Title: Caenorhabditis elegans icp-1 InCenP homolog

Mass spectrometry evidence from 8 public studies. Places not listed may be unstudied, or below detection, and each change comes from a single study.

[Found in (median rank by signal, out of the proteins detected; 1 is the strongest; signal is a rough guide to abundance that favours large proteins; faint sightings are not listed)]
- whole organism [no. 2300 of 4500 (3 studies, 2100 to 3000)]
- young adult [no. 3700 of 5400 (1 study)]
- whole animal [no. 4100 of 6000 (1 study)]

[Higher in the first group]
- whole L1 larvae of Caenorhabditis elegans | lin-52(n771) mutant vs wild type, both UV-B irradiated (60 mJ/cm2, 6 h) | 1.5-fold (n=5)
- whole L1 larvae of Caenorhabditis elegans lin-52(n771) mutants | UV-B (60 mJ/cm2, 6 h) vs mock treatment | 1.9-fold (n=5)
- whole Caenorhabditis elegans worms | ufd-3 mutant vs wild type | 1.7-fold (n=3)
- whole adult C. elegans worms | day 5 vs day 1 of adulthood, wild type | 3.3-fold (n=4)
- whole adult C. elegans worms | day 15 vs day 1 of adulthood, wild type | 3-fold (n=4)
- 1-day-old adult Caenorhabditis elegans wild-type worms | cisplatin (300 ug/ml, 6 h) vs untreated | 1.5-fold (n=4)

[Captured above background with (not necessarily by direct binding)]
- streptavidin bead pull-downs from gravid adult Caenorhabditis elegans lysate | unmodified C RNA bait vs beads only | quantified only in unmodified C (n=3)